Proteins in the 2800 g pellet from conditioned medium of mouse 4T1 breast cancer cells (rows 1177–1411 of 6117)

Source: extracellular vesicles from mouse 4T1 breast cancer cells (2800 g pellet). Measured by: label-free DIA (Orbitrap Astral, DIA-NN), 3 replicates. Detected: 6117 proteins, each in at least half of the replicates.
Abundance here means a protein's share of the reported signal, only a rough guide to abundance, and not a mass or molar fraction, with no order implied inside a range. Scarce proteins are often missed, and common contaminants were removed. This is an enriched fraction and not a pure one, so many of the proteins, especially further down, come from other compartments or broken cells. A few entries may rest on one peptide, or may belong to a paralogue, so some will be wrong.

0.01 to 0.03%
{"Gene name": "Abcb8", "Description": "Mitochondrial potassium channel ATP-binding subunit", "Known location": "mitochondrion"}
{"Gene name": "Acaca", "Description": "Acetyl-CoA carboxylase 1", "Known location": "cytoplasm and cytosol"}
{"Gene name": "Acp2", "Description": "Lysosomal acid phosphatase", "Known location": "lysosome"}
{"Gene name": "Adam10", "Description": "Disintegrin and metalloproteinase domain-containing protein 10", "Known location": "cell membrane and Golgi"}
{"Gene name": "Add1", "Description": "Alpha-adducin", "Known location": "cytoplasm and cytoskeleton"}
{"Gene name": "Adh5", "Description": "Alcohol dehydrogenase class-3", "Known location": "cytoplasm"}
{"Gene name": "Afg3l1", "Description": "Mitochondrial inner membrane m-AAA protease component AFG3L1", "Known location": "mitochondrion"}
{"Gene name": "Ago2", "Description": "Protein argonaute-2", "Known location": "cytoplasm and p-body"}
{"Gene name": "Aldoc", "Description": "Fructose-bisphosphate aldolase C", "Known location": ""}
{"Gene name": "Ankrd17", "Description": "Ankyrin repeat domain-containing protein 17", "Known location": "cytoplasm and nucleus"}
{"Gene name": "Ap3b1", "Description": "AP-3 complex subunit beta-1", "Known location": "cytoplasmic vesicle and clathrin-coated vesicle membrane"}
{"Gene name": "Apeh", "Description": "Acylamino-acid-releasing enzyme", "Known location": "cytoplasm"}
{"Gene name": "Baiap2", "Description": "BAR/IMD domain-containing adapter protein 2", "Known location": "cytoplasm and membrane"}
{"Gene name": "Bphl", "Description": "Serine hydrolase BPHL", "Known location": "mitochondrion"}
{"Gene name": "Bzw2", "Description": "eIF5-mimic protein 1", "Known location": "cytoplasm"}
{"Gene name": "C1galt1", "Description": "Glycoprotein-N-acetylgalactosamine 3-beta-galactosyltransferase 1", "Known location": "membrane"}
{"Gene name": "Casp3", "Description": "Caspase-3", "Known location": "cytoplasm"}
{"Gene name": "Cds2", "Description": "Phosphatidate cytidylyltransferase 2", "Known location": "endoplasmic reticulum"}
{"Gene name": "Cep55", "Description": "Centrosomal protein of 55 kDa", "Known location": "cytoplasm and cytoskeleton"}
{"Gene name": "Cep57", "Description": "Centrosomal protein of 57 kDa", "Known location": "nucleus and cytoplasm"}
{"Gene name": "Chmp4b", "Description": "Charged multivesicular body protein 4b", "Known location": "cytoplasm and cytosol"}
{"Gene name": "Cmtm7", "Description": "CKLF-like MARVEL transmembrane domain-containing protein 7", "Known location": "membrane"}
{"Gene name": "Cnnm4", "Description": "Metal transporter CNNM4", "Known location": "cell membrane"}
{"Gene name": "Cox5a", "Description": "Cytochrome c oxidase subunit 5A, mitochondrial", "Known location": "mitochondrion"}
{"Gene name": "Ctdsp2", "Description": "Carboxy-terminal domain RNA polymerase II polypeptide A small phosphatase 2", "Known location": "nucleus"}
{"Gene name": "Ctps2", "Description": "CTP synthase 2", "Known location": ""}
{"Gene name": "Cyp51a1", "Description": "Lanosterol 14-alpha demethylase", "Known location": "endoplasmic reticulum and microsome membrane"}
{"Gene name": "Dnaja2", "Description": "DnaJ homolog subfamily A member 2", "Known location": "membrane"}
{"Gene name": "Dpm3", "Description": "Dolichol-phosphate mannosyltransferase subunit 3", "Known location": "endoplasmic reticulum"}
{"Gene name": "Dync1li2", "Description": "Cytoplasmic dynein 1 light intermediate chain 2", "Known location": "cytoplasm and cytoskeleton"}
{"Gene name": "Ech1", "Description": "Delta(3,5)-Delta(2,4)-dienoyl-CoA isomerase, mitochondrial", "Known location": "mitochondrion and peroxisome"}
{"Gene name": "Eif4g1", "Description": "Eukaryotic translation initiation factor 4 gamma 1", "Known location": "cytoplasm and nucleus"}
{"Gene name": "Elavl1", "Description": "ELAV-like protein 1", "Known location": "cytoplasm and nucleus"}
{"Gene name": "Erlin1", "Description": "Erlin-1", "Known location": "endoplasmic reticulum"}
{"Gene name": "Etfb", "Description": "Electron transfer flavoprotein subunit beta", "Known location": "mitochondrion"}
{"Gene name": "F3", "Description": "Tissue factor", "Known location": "membrane"}
{"Gene name": "Faah", "Description": "Fatty-acid amide hydrolase 1", "Known location": "endoplasmic reticulum and Golgi"}
{"Gene name": "Fabp5", "Description": "Fatty acid-binding protein 5", "Known location": "cytoplasm and nucleus"}
{"Gene name": "Fbl", "Description": "rRNA 2'-O-methyltransferase fibrillarin", "Known location": "nucleus and nucleolus"}
{"Gene name": "Fubp1", "Description": "Far upstream element-binding protein 1", "Known location": "nucleus"}
{"Gene name": "Fundc2", "Description": "FUN14 domain-containing protein 2", "Known location": "mitochondrion and nucleus"}
{"Gene name": "Galk1", "Description": "Galactokinase", "Known location": ""}
{"Gene name": "Glrx3", "Description": "Glutaredoxin-3", "Known location": "cytoplasm and cytosol"}
{"Gene name": "Gmps", "Description": "GMP synthase [glutamine-hydrolyzing]", "Known location": "cytoplasm and cytosol"}
{"Gene name": "Gng12", "Description": "Guanine nucleotide-binding protein G(I)/G(S)/G(O) subunit gamma-12", "Known location": "cell membrane"}
{"Gene name": "Gng5", "Description": "Guanine nucleotide-binding protein G(I)/G(S)/G(O) subunit gamma-5", "Known location": "cell membrane"}
{"Gene name": "Golm2", "Description": "Protein GOLM2", "Known location": "membrane"}
{"Gene name": "Hacd2", "Description": "Very-long-chain (3R)-3-hydroxyacyl-CoA dehydratase 2", "Known location": "endoplasmic reticulum"}
{"Gene name": "Hdac1", "Description": "Histone deacetylase 1", "Known location": "nucleus"}
{"Gene name": "Igf1r", "Description": "Insulin-like growth factor 1 receptor", "Known location": "cell membrane"}
{"Gene name": "Igsf8", "Description": "Immunoglobulin superfamily member 8", "Known location": "cell membrane"}
{"Gene name": "Ilvbl", "Description": "2-hydroxyacyl-CoA lyase 2", "Known location": "endoplasmic reticulum"}
{"Gene name": "Jup", "Description": "Junction plakoglobin", "Known location": "cell junction and adherens junction"}
{"Gene name": "Kiaa0319l", "Description": "Dyslexia-associated protein KIAA0319-like protein", "Known location": "cytoplasmic granule membrane and Golgi"}
{"Gene name": "Krtcap2", "Description": "Dolichyl-diphosphooligosaccharide--protein glycosyltransferase subunit KCP2", "Known location": "endoplasmic reticulum"}
{"Gene name": "Ktn1", "Description": "Kinectin", "Known location": "endoplasmic reticulum"}
{"Gene name": "Lama5", "Description": "Laminin subunit alpha-5", "Known location": "secreted and extracellular space"}
{"Gene name": "Lamb3", "Description": "Laminin subunit beta-3", "Known location": "secreted and extracellular space"}
{"Gene name": "Lamc1", "Description": "Laminin subunit gamma-1", "Known location": "secreted and extracellular space"}
{"Gene name": "Lamtor1", "Description": "Ragulator complex protein LAMTOR1", "Known location": "lysosome and late endosome membrane"}
{"Gene name": "Lars1", "Description": "Leucine--tRNA ligase, cytoplasmic", "Known location": "cytoplasm"}
{"Gene name": "Lmf1", "Description": "Lipase maturation factor 1", "Known location": "endoplasmic reticulum"}
{"Gene name": "Lmnb1", "Description": "Lamin-B1", "Known location": "nucleus"}
{"Gene name": "Lrba", "Description": "Lipopolysaccharide-responsive and beige-like anchor protein", "Known location": "cell membrane and endoplasmic reticulum"}
{"Gene name": "Lrrc8a", "Description": "Volume-regulated anion channel subunit LRRC8A", "Known location": "cell membrane and lysosome"}
{"Gene name": "Magoh", "Description": "Protein mago nashi homolog", "Known location": "nucleus and cytoplasm"}
{"Gene name": "Magt1", "Description": "Dolichyl-diphosphooligosaccharide--protein glycosyltransferase subunit MAGT1", "Known location": "cell membrane and endoplasmic reticulum"}
{"Gene name": "Man2b1", "Description": "Lysosomal alpha-mannosidase", "Known location": "lysosome"}
{"Gene name": "Mapk1", "Description": "Mitogen-activated protein kinase 1", "Known location": "cytoplasm and cytoskeleton"}
{"Gene name": "Mars1", "Description": "Methionine--tRNA ligase, cytoplasmic", "Known location": "cytoplasm and cytosol"}
{"Gene name": "Mia3", "Description": "Transport and Golgi organization protein 1 homolog", "Known location": "endoplasmic reticulum"}
{"Gene name": "Mrps22", "Description": "Small ribosomal subunit protein mS22", "Known location": "mitochondrion"}
{"Gene name": "Mrps34", "Description": "Small ribosomal subunit protein mS34", "Known location": "mitochondrion"}
{"Gene name": "Mthfd1", "Description": "C-1-tetrahydrofolate synthase, cytoplasmic", "Known location": "cytoplasm"}
{"Gene name": "Mydgf", "Description": "Myeloid-derived growth factor", "Known location": "secreted and endoplasmic reticulum"}
{"Gene name": "Ndufa2", "Description": "NADH dehydrogenase [ubiquinone] 1 alpha subcomplex subunit 2", "Known location": "mitochondrion"}
{"Gene name": "Ndufs4", "Description": "NADH dehydrogenase [ubiquinone] iron-sulfur protein 4, mitochondrial", "Known location": "mitochondrion"}
{"Gene name": "Nolc1", "Description": "Nucleolar and coiled-body phosphoprotein 1", "Known location": "nucleus and nucleolus"}
{"Gene name": "Padi2", "Description": "Protein-arginine deiminase type-2", "Known location": "cytoplasm"}
{"Gene name": "Pccb", "Description": "Propionyl-CoA carboxylase beta chain, mitochondrial", "Known location": "mitochondrion"}
{"Gene name": "Pdcd10", "Description": "Programmed cell death protein 10", "Known location": "cytoplasm and Golgi"}
{"Gene name": "Pef1", "Description": "Peflin", "Known location": "cytoplasm and endoplasmic reticulum"}
{"Gene name": "Pex11b", "Description": "Peroxisomal membrane protein 11B", "Known location": "peroxisome"}
{"Gene name": "Pfdn1", "Description": "Prefoldin subunit 1", "Known location": ""}
{"Gene name": "Phyhip", "Description": "Phytanoyl-CoA hydroxylase-interacting protein", "Known location": ""}
{"Gene name": "Pigk", "Description": "GPI-anchor transamidase", "Known location": "endoplasmic reticulum"}
{"Gene name": "Plbd2", "Description": "Putative phospholipase B-like 2", "Known location": "lysosome"}
{"Gene name": "Plpp1", "Description": "Phospholipid phosphatase 1", "Known location": "cell membrane and apical cell membrane"}
{"Gene name": "Plpp2", "Description": "Phospholipid phosphatase 2", "Known location": "membrane and cell membrane"}
{"Gene name": "Pmpcb", "Description": "Mitochondrial-processing peptidase subunit beta", "Known location": "mitochondrion"}
{"Gene name": "Ppp2cb", "Description": "Serine/threonine-protein phosphatase 2A catalytic subunit beta isoform", "Known location": "cytoplasm and nucleus"}
{"Gene name": "Psmb2", "Description": "Proteasome subunit beta type-2", "Known location": "cytoplasm and nucleus"}
{"Gene name": "Psmc1", "Description": "26S proteasome regulatory subunit 4", "Known location": "cytoplasm and nucleus"}
{"Gene name": "Psmc4", "Description": "26S proteasome regulatory subunit 6B", "Known location": "cytoplasm and nucleus"}
{"Gene name": "Psmd5", "Description": "26S proteasome non-ATPase regulatory subunit 5", "Known location": ""}
{"Gene name": "Ptbp1", "Description": "Polypyrimidine tract-binding protein 1", "Known location": "nucleus"}
{"Gene name": "Ptpa", "Description": "Serine/threonine-protein phosphatase 2A activator", "Known location": "cytoplasm and nucleus"}
{"Gene name": "Pygb", "Description": "Glycogen phosphorylase, brain form", "Known location": ""}
{"Gene name": "Rab31", "Description": "Ras-related protein Rab-31", "Known location": "early endosome and Golgi"}
{"Gene name": "Ranbp1", "Description": "Ran-specific GTPase-activating protein", "Known location": ""}
{"Gene name": "Rbmxl1", "Description": "RNA binding motif protein, X-linked-like-1", "Known location": "nucleus"}
{"Gene name": "Rcc2", "Description": "Protein RCC2", "Known location": "nucleus and nucleolus"}
{"Gene name": "Rcn1", "Description": "Reticulocalbin-1", "Known location": "endoplasmic reticulum"}
{"Gene name": "Rrp1", "Description": "Ribosomal RNA processing protein 1 homolog A", "Known location": "nucleus and nucleolus"}
{"Gene name": "Sdc4", "Description": "Syndecan-4", "Known location": "membrane and secreted"}
{"Gene name": "Serbp1", "Description": "SERPINE1 mRNA-binding protein 1", "Known location": "cytoplasm and nucleus"}
{"Gene name": "Sgpl1", "Description": "Sphingosine-1-phosphate lyase 1", "Known location": "endoplasmic reticulum"}
{"Gene name": "Slc22a23", "Description": "Solute carrier family 22 member 23", "Known location": "membrane"}
{"Gene name": "Slc35b2", "Description": "Adenosine 3'-phospho 5'-phosphosulfate transporter 1", "Known location": "Golgi"}
{"Gene name": "Slc38a2", "Description": "Sodium-coupled neutral amino acid symporter 2", "Known location": "cell membrane"}
{"Gene name": "Slc39a14", "Description": "Metal cation symporter ZIP14", "Known location": "cell membrane and apical cell membrane"}
{"Gene name": "Snrpd1", "Description": "Small nuclear ribonucleoprotein Sm D1", "Known location": "cytoplasm and cytosol"}
{"Gene name": "Snrpg", "Description": "Small nuclear ribonucleoprotein G", "Known location": "cytoplasm and cytosol"}
{"Gene name": "Snx6", "Description": "Sorting nexin-6", "Known location": "early endosome membrane and cytoplasmic vesicle"}
{"Gene name": "Sorl1", "Description": "Sortilin-related receptor", "Known location": "Golgi and endosome membrane"}
{"Gene name": "Suclg2", "Description": "Succinate--CoA ligase [GDP-forming] subunit beta, mitochondrial", "Known location": "mitochondrion"}
{"Gene name": "Sumo2", "Description": "Small ubiquitin-related modifier 2", "Known location": "nucleus and pml body"}
{"Gene name": "Tapt1", "Description": "Transmembrane anterior posterior transformation protein 1", "Known location": "cytoplasm and cytoskeleton"}
{"Gene name": "Tars2", "Description": "Threonine--tRNA ligase, mitochondrial", "Known location": "mitochondrion"}
{"Gene name": "Timm50", "Description": "Mitochondrial import inner membrane translocase subunit TIM50", "Known location": "mitochondrion"}
{"Gene name": "Tm9sf1", "Description": "Transmembrane 9 superfamily member 1", "Known location": "lysosome and cytoplasmic vesicle"}
{"Gene name": "Tmem126a", "Description": "Transmembrane protein 126A", "Known location": "mitochondrion"}
{"Gene name": "Tmem176a", "Description": "Transmembrane protein 176A", "Known location": "membrane"}
{"Gene name": "Tmem63a", "Description": "Mechanosensitive cation channel TMEM63A", "Known location": "lysosome and early endosome membrane"}
{"Gene name": "Tomm5", "Description": "Mitochondrial import receptor subunit TOM5 homolog", "Known location": "mitochondrion"}
{"Gene name": "Tomm70", "Description": "Mitochondrial import receptor subunit TOM70", "Known location": "mitochondrion"}
{"Gene name": "Txnrd2", "Description": "Thioredoxin reductase 2, mitochondrial", "Known location": "mitochondrion"}
{"Gene name": "Ube2k", "Description": "Ubiquitin-conjugating enzyme E2 K", "Known location": "cytoplasm"}
{"Gene name": "Vps13c", "Description": "Intermembrane lipid transfer protein VPS13C", "Known location": "mitochondrion and lipid droplet"}
{"Gene name": "Xpnpep2", "Description": "Xaa-Pro aminopeptidase 2", "Known location": "cell membrane"}
{"Gene name": "Yipf5", "Description": "Protein YIPF5", "Known location": "Golgi and cytoplasmic vesicle"}
{"Gene name": "Yme1l1", "Description": "ATP-dependent zinc metalloprotease YME1L1", "Known location": "mitochondrion"}

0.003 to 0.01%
{"Gene name": "Abcc3", "Protein": "ATP-binding cassette sub-family C member 3", "Known location": "basolateral cell membrane and basal cell membrane"}
{"Gene name": "Abcd3", "Protein": "ATP-binding cassette sub-family D member 3", "Known location": "peroxisome"}
{"Gene name": "Acot2", "Protein": "Acyl-coenzyme A thioesterase 2, mitochondrial", "Known location": "mitochondrion"}
{"Gene name": "Acsl4", "Protein": "Long-chain-fatty-acid--CoA ligase 4", "Known location": "mitochondrion and peroxisome"}
{"Gene name": "Akr1b1", "Protein": "Aldo-keto reductase family 1 member B1", "Known location": "cytoplasm"}
{"Gene name": "Alad", "Protein": "Delta-aminolevulinic acid dehydratase", "Known location": "cytoplasm and cytosol"}
{"Gene name": "Api5", "Protein": "Apoptosis inhibitor 5", "Known location": "nucleus and cytoplasm"}
{"Gene name": "Atp11a", "Protein": "Phospholipid-transporting ATPase IH", "Known location": "cell membrane and early endosome"}
{"Gene name": "Atp6ap1", "Protein": "V-type proton ATPase subunit S1", "Known location": "endoplasmic reticulum and cytoplasmic vesicle"}
{"Gene name": "Btf3", "Protein": "Transcription factor BTF3", "Known location": "cytoplasm and nucleus"}
{"Gene name": "Btf3l4", "Protein": "Transcription factor BTF3 homolog 4", "Known location": ""}
{"Gene name": "Capn2", "Protein": "Calpain-2 catalytic subunit", "Known location": "cytoplasm and cell membrane"}
{"Gene name": "Cd81", "Protein": "CD81 antigen", "Known location": "cell membrane and basolateral cell membrane"}
{"Gene name": "Cdc37", "Protein": "Hsp90 co-chaperone Cdc37", "Known location": "cytoplasm"}
{"Gene name": "Cdipt", "Protein": "CDP-diacylglycerol--inositol 3-phosphatidyltransferase", "Known location": "endoplasmic reticulum and cell membrane"}
{"Gene name": "Cfl2", "Protein": "Cofilin-2", "Known location": "nucleus and cytoplasm"}
{"Gene name": "Chchd6", "Protein": "MICOS complex subunit Mic25", "Known location": "mitochondrion"}
{"Gene name": "Cldn7", "Protein": "Claudin-7", "Known location": "cell membrane and basolateral cell membrane"}
{"Gene name": "Cmpk1", "Protein": "UMP-CMP kinase", "Known location": "nucleus and cytoplasm"}
{"Gene name": "Copg1", "Protein": "Coatomer subunit gamma-1", "Known location": "cytoplasm and cytosol"}
{"Gene name": "Cwh43", "Protein": "PGAP2-interacting protein", "Known location": "membrane"}
{"Gene name": "Dglucy", "Protein": "D-glutamate cyclase, mitochondrial", "Known location": "mitochondrion"}
{"Gene name": "Dhrs7", "Protein": "Dehydrogenase/reductase SDR family member 7", "Known location": "endoplasmic reticulum"}
{"Gene name": "Dnajb11", "Protein": "DnaJ homolog subfamily B member 11", "Known location": "endoplasmic reticulum"}
{"Gene name": "Dnajc11", "Protein": "DnaJ homolog subfamily C member 11", "Known location": "mitochondrion"}
{"Gene name": "Dnajc5", "Protein": "DnaJ homolog subfamily C member 5", "Known location": "cytoplasm and cytosol"}
{"Gene name": "Dock9", "Protein": "Dedicator of cytokinesis protein 9", "Known location": "endomembrane system"}
{"Gene name": "Dpp3", "Protein": "Dipeptidyl peptidase 3", "Known location": "cytoplasm and cytosol"}
{"Gene name": "Dynlrb1", "Protein": "Dynein light chain roadblock-type 1", "Known location": "cytoplasm and cytoskeleton"}
{"Gene name": "Eif3j1", "Protein": "Eukaryotic translation initiation factor 3 subunit J-A", "Known location": "cytoplasm"}
{"Gene name": "Eif6", "Protein": "Eukaryotic translation initiation factor 6", "Known location": "cytoplasm and nucleus"}
{"Gene name": "Emc4", "Protein": "ER membrane protein complex subunit 4", "Known location": "endoplasmic reticulum"}
{"Gene name": "Fam234a", "Protein": "Protein FAM234A", "Known location": "membrane"}
{"Gene name": "Fhit", "Protein": "Bis(5'-adenosyl)-triphosphatase", "Known location": "cytoplasm and nucleus"}
{"Gene name": "Gart", "Protein": "Trifunctional purine biosynthetic protein adenosine-3", "Known location": ""}
{"Gene name": "Gcsh", "Protein": "Glycine cleavage system H protein, mitochondrial", "Known location": "mitochondrion"}
{"Gene name": "Glod4", "Protein": "Glyoxalase domain-containing protein 4", "Known location": "mitochondrion"}
{"Gene name": "Gna13", "Protein": "Guanine nucleotide-binding protein subunit alpha-13", "Known location": "membrane and melanosome"}
{"Gene name": "Golt1b", "Protein": "Vesicle transport protein GOT1B", "Known location": "Golgi"}
{"Gene name": "Grn", "Protein": "Progranulin", "Known location": "secreted and lysosome"}
{"Gene name": "Hsd17b11", "Protein": "Estradiol 17-beta-dehydrogenase 11", "Known location": "endoplasmic reticulum and lipid droplet"}
{"Gene name": "Ifngr1", "Protein": "Interferon gamma receptor 1", "Known location": "cell membrane"}
{"Gene name": "Ilf2", "Protein": "Interleukin enhancer-binding factor 2", "Known location": "nucleus and nucleolus"}
{"Gene name": "Itga1", "Protein": "Integrin alpha-1", "Known location": "membrane"}
{"Gene name": "Kcnk1", "Protein": "Potassium channel subfamily K member 1", "Known location": "cell membrane and recycling endosome"}
{"Gene name": "Lims1", "Protein": "LIM and senescent cell antigen-like-containing domain protein 1", "Known location": "cell junction and focal adhesion"}
{"Gene name": "Macroh2a1", "Protein": "Core histone macro-H2A.1", "Known location": "nucleus and chromosome"}
{"Gene name": "Manf", "Protein": "Mesencephalic astrocyte-derived neurotrophic factor", "Known location": "secreted and endoplasmic reticulum"}
{"Gene name": "Map1s", "Protein": "Microtubule-associated protein 1S", "Known location": "nucleus and cytoplasm"}
{"Gene name": "Mccc2", "Protein": "Methylcrotonoyl-CoA carboxylase beta chain, mitochondrial", "Known location": "mitochondrion"}
{"Gene name": "Metap2", "Protein": "Methionine aminopeptidase 2", "Known location": "cytoplasm"}
{"Gene name": "Mrpl18", "Protein": "Large ribosomal subunit protein uL18m", "Known location": "mitochondrion"}
{"Gene name": "Mrps17", "Protein": "Small ribosomal subunit protein uS17m", "Known location": "mitochondrion"}
{"Gene name": "Nampt", "Protein": "Nicotinamide phosphoribosyltransferase", "Known location": "nucleus and cytoplasm"}
{"Gene name": "Ndufa7", "Protein": "NADH dehydrogenase [ubiquinone] 1 alpha subcomplex subunit 7", "Known location": "mitochondrion"}
{"Gene name": "Nectin2", "Protein": "Nectin-2", "Known location": "cell membrane"}
{"Gene name": "Nmi", "Protein": "N-myc-interactor", "Known location": "cytoplasm and nucleus"}
{"Gene name": "Nudt21", "Protein": "Cleavage and polyadenylation specificity factor subunit 5", "Known location": "nucleus and cytoplasm"}
{"Gene name": "Pcca", "Protein": "Propionyl-CoA carboxylase alpha chain, mitochondrial", "Known location": "mitochondrion"}
{"Gene name": "Pex14", "Protein": "Peroxisomal membrane protein PEX14", "Known location": "peroxisome"}
{"Gene name": "Pgam5", "Protein": "Serine/threonine-protein phosphatase PGAM5, mitochondrial", "Known location": "mitochondrion"}
{"Gene name": "Pgs1", "Protein": "CDP-diacylglycerol--glycerol-3-phosphate 3-phosphatidyltransferase, mitochondrial", "Known location": "mitochondrion"}
{"Gene name": "Piezo1", "Protein": "Piezo-type mechanosensitive ion channel component 1", "Known location": "endoplasmic reticulum and cell membrane"}
{"Gene name": "Pigr", "Protein": "Polymeric immunoglobulin receptor", "Known location": "cell membrane and secreted"}
{"Gene name": "Plcb3", "Protein": "1-phosphatidylinositol 4,5-bisphosphate phosphodiesterase beta-3", "Known location": "cytoplasm and membrane"}
{"Gene name": "Plcg2", "Protein": "1-phosphatidylinositol 4,5-bisphosphate phosphodiesterase gamma-2", "Known location": "membrane raft"}
{"Gene name": "Plxna1", "Protein": "Plexin-A1", "Known location": "cell membrane"}
{"Gene name": "Prpf8", "Protein": "Pre-mRNA-processing-splicing factor 8", "Known location": "nucleus"}
{"Gene name": "Qars1", "Protein": "Glutamine--tRNA ligase", "Known location": "cytoplasm and cytosol"}
{"Gene name": "Rai14", "Protein": "Ankycorbin", "Known location": "cytoplasm and cytoskeleton"}
{"Gene name": "Rangap1", "Protein": "Ran GTPase-activating protein 1", "Known location": "cytoplasm and nucleus"}
{"Gene name": "Rhot1", "Protein": "Mitochondrial Rho GTPase 1", "Known location": "mitochondrion"}
{"Gene name": "Rps26", "Protein": "Small ribosomal subunit protein eS26", "Known location": "cytoplasm and cytosol"}
{"Gene name": "Rtp4", "Protein": "Receptor-transporting protein 4", "Known location": "membrane and cytoplasm"}
{"Gene name": "Scamp2", "Protein": "Secretory carrier-associated membrane protein 2", "Known location": "Golgi and recycling endosome membrane"}
{"Gene name": "Sdhd", "Protein": "Succinate dehydrogenase [ubiquinone] cytochrome b small subunit, mitochondrial", "Known location": "mitochondrion"}
{"Gene name": "Sec23a", "Protein": "Protein transport protein Sec23A", "Known location": "cytoplasmic vesicle and copii-coated vesicle membrane"}
{"Gene name": "Sec61a2", "Protein": "Protein transport protein Sec61 subunit alpha isoform 2", "Known location": "endoplasmic reticulum"}
{"Gene name": "Slc12a4", "Protein": "Solute carrier family 12 member 4", "Known location": "cell membrane"}
{"Gene name": "Slk", "Protein": "STE20-like serine/threonine-protein kinase", "Known location": "cytoplasm"}
{"Gene name": "Spr", "Protein": "Sepiapterin reductase", "Known location": "cytoplasm"}
{"Gene name": "Srsf1", "Protein": "Serine/arginine-rich splicing factor 1", "Known location": "cytoplasm and nucleus"}
{"Gene name": "Sting1", "Protein": "Stimulator of interferon genes protein", "Known location": "endoplasmic reticulum and cytoplasm"}
{"Gene name": "Strap", "Protein": "Serine-threonine kinase receptor-associated protein", "Known location": "cytoplasm and nucleus"}
{"Gene name": "Suclg1", "Protein": "Succinate--CoA ligase [ADP/GDP-forming] subunit alpha, mitochondrial", "Known location": "mitochondrion"}
{"Gene name": "Synj2bp", "Protein": "Synaptojanin-2-binding protein", "Known location": "mitochondrion and cytoplasm"}
{"Gene name": "Tbck", "Protein": "TBC domain-containing protein kinase-like protein", "Known location": "cytoplasm and cytoskeleton"}
{"Gene name": "Thop1", "Protein": "Thimet oligopeptidase", "Known location": "cytoplasm"}
{"Gene name": "Tmed2", "Protein": "Transmembrane emp24 domain-containing protein 2", "Known location": "cytoplasmic vesicle membrane and cytoplasmic vesicle"}
{"Gene name": "Tmem256", "Protein": "Transmembrane protein 256", "Known location": "membrane"}
{"Gene name": "Top2b", "Protein": "DNA topoisomerase 2-beta", "Known location": "nucleus and nucleolus"}
{"Gene name": "Tpt1", "Protein": "Translationally-controlled tumor protein", "Known location": "cytoplasm"}
{"Gene name": "Trmt1", "Protein": "tRNA (guanine(26)-N(2))-dimethyltransferase", "Known location": "mitochondrion and nucleus"}
{"Gene name": "Trpm4", "Protein": "Transient receptor potential cation channel subfamily M member 4", "Known location": "cell membrane and endoplasmic reticulum"}
{"Gene name": "Trpv4", "Protein": "Transient receptor potential cation channel subfamily V member 4", "Known location": "cell membrane and apical cell membrane"}
{"Gene name": "Tuba3a", "Protein": "Tubulin alpha-3 chain", "Known location": "cytoplasm and cytoskeleton"}
{"Gene name": "Uap1l1", "Protein": "UDP-N-acetylhexosamine pyrophosphorylase-like protein 1", "Known location": ""}
{"Gene name": "Ube2m", "Protein": "NEDD8-conjugating enzyme Ubc12", "Known location": ""}
{"Gene name": "Upf1", "Protein": "Regulator of nonsense transcripts 1", "Known location": "cytoplasm and p-body"}
{"Gene name": "Vapb", "Protein": "Vesicle-associated membrane protein-associated protein B", "Known location": "endoplasmic reticulum"}
{"Gene name": "Vbp1", "Protein": "Prefoldin subunit 3", "Known location": "cytoplasm and nucleus"}
{"Gene name": "Vps4b", "Protein": "Vacuolar protein sorting-associated protein 4B", "Known location": "late endosome membrane"}
{"Gene name": "Xpnpep1", "Protein": "Xaa-Pro aminopeptidase 1", "Known location": "cytoplasm and cytosol"}